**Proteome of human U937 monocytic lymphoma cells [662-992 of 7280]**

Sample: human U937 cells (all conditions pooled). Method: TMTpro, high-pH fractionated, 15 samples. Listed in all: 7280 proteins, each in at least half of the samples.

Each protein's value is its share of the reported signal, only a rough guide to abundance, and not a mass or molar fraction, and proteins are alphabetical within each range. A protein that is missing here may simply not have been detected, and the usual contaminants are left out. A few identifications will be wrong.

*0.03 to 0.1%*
- ACAA2
- ACAD9
- ACADM
- ACADVL
- ACOT7
- ACSL4
- AGPS
- AHCTF1
- AIMP1
- AK3
- ALDH9A1
- ANXA5
- APEX1
- ATAD2
- ATP6V1A
- BMS1
- BPTF
- C1QBP
- CCAR1
- CD44
- CDC5L
- CENPF
- CHCHD3
- CHERP
- CLASP1
- CLPX
- CORO1C
- COTL1
- CPSF1
- CSK
- CTPS1
- CTR9
- CUL2
- DDOST
- DDX23
- DDX42
- DDX6
- DEF6
- DIS3
- DLAT
- DLGAP5
- DNAJA1
- DNAJB1
- DNAJC2
- DNAJC8
- DOCK10
- DPYSL2
- DYNC1LI1
- EBNA1BP2
- ECH1
- ECHS1
- EIF3D
- EIF3G
- EIF3I
- EIF3J
- EMC1
- ERC1
- ERCC6L
- ERP29
- ETFA
- ETFB
- EXOSC10
- FEN1
- FMNL1
- FRYL
- FTSJ3
- FUBP3
- GAPVD1
- GATAD2A
- GBF1
- GFPT1
- GLO1
- GOLGA4
- GRIPAP1
- GRPEL1
- GSTO1
- GTF3C1
- H1-3
- HADH
- HARS1
- HBS1L
- HDAC1
- HK2
- HMGA1
- HMGCS1
- HNRNPAB
- HNRNPH1
- HNRNPH3
- HPRT1
- HSD17B10
- HSPA4L
- IGF2BP3
- INPP5D
- IRAK4
- KDM1A
- LRRC40
- LTA4H
- LUC7L2
- MAGED2
- MAN2B1
- MARCKS
- MAT2A
- MRE11
- MYH10
- MYL12B
- NAP1L1
- NCAPG
- NCBP1
- NDC80
- NOC2L
- NOC3L
- NOP58
- NRDC
- NUP155
- NUP214
- OGDH
- OSBP
- PABPC4
- PAPSS1
- PCBP1
- PDAP1
- PFKL
- PLAA
- POLR1A
- PPIF
- PRKCD
- PSMA6
- PSMD6
- PSME2
- PSME3
- PTMA
- PTPN11
- RAB10
- RBBP6
- RCC1
- RCSD1
- RPL21
- RPL35A
- RPL9
- RPS15A
- RPS25
- RRP1B
- RSF1
- SACM1L
- SAFB2
- SARS1
- SDHB
- SEPTIN2
- SEPTIN7
- SEPTIN9
- SKP1
- SLC1A5
- SLC25A5
- SLC7A5
- SLTM
- SMAP
- SMARCA4
- SNW1
- SNX2
- SPART
- SRP54
- STAG2
- STT3A
- SUCLA2
- SUCLG2
- SUGT1
- SWAP70
- SYMPK
- TACC3
- TASOR
- TBC1D5
- TBCB
- TBRG4
- TCEA1
- TFAM
- THOC1
- THOP1
- TMEM214
- TMOD3
- TNPO1
- TRIM25
- TRRAP
- TXNDC5
- U2AF2
- UBA6
- UBE3A
- UFL1
- UMPS
- UPF2
- USO1
- USP10
- USP15
- VAPA
- VIM
- VRK1
- WBP11
- WDR3
- WDR36
- YWHAG
- YWHAH
- ZC3H15
- ZC3H18

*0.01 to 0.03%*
- ALDH4A1
- ANXA1
- ANXA2
- ANXA7
- AP2M1
- ARHGEF6
- ARPC5
- ATM
- ATP6V1C1
- ATXN10
- BANF1
- BTF3
- CALU
- CAPG
- CBX5
- CDC42
- CEP170
- CKAP4
- COPS4
- CTSD
- CUL3
- CYCS
- DDX50
- DECR1
- DHX16
- DICER1
- DIDO1
- DNAAF5
- EDC4
- EFHD2
- EIF3M
- ELAVL1
- ELMO1
- EPS15L1
- ESYT2
- FAM50A
- GAK
- GFM1
- GNL2
- GNL3
- GOLGA3
- HECTD1
- HMGN1
- IARS2
- IFI16
- INPPL1
- KIF14
- KIF2A
- LTN1
- LUC7L3
- LYAR
- MAPKAPK3
- MCMBP
- MTOR
- MYL6
- MYO1G
- MYO5A
- NDUFS1
- NIT2
- NKRF
- NLN
- NOL11
- NOP14
- NSD2
- NSDHL
- NT5DC1
- NUFIP2
- NUP107
- NUP133
- NUP160
- OGA
- OGT
- PAFAH1B1
- PCMT1
- PES1
- PIK3CD
- PIK3R1
- PLEK
- PML
- POLDIP3
- POR
- PPA2
- PPAT
- PPIH
- PPP6R3
- PRDX2
- PRKAR1A
- PRMT5
- PRPF31
- PSMA5
- PSMB2
- PTBP1
- PYGB
- RAB3GAP2
- RABEP1
- RBM22
- RPAP3
- RPL10
- RPL14
- RPL27
- RPL34
- RPL35
- RPS17
- SEC23IP
- SEC31A
- SEC63
- SH3GL1
- SMU1
- SNRPD2
- SRPRA
- SRRM1
- SRSF4
- THYN1
- TMX1
- TNPO3
- TNS3
- TOR1AIP1
- TRIP11
- TXLNA
- TXN
- TYMS
- UBE2M
- UHRF1
- VAV3
- VBP1
- WDR43
- XPOT
- YWHAB
- ZRANB2